Pseudomonas aeruginosa PA14_16410 – Putative MFS transporter

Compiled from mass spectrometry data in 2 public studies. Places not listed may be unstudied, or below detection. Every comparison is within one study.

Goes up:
- Pseudomonas aeruginosa UCBPP-PA14 cells in MOPS minimal medium | transition to carbon starvation (immediately after switch) vs 48 h nitrogen starvation | 2.6x (n=4)
- Pseudomonas aeruginosa UCBPP-PA14 cells in MOPS minimal medium | 24 h carbon starvation (after nitrogen starvation) vs 48 h nitrogen starvation | 2.2x (n=4)
- Pseudomonas aeruginosa PA14 liquid cultures | 10 h vs 1 h of growth | 2.7x (n=4)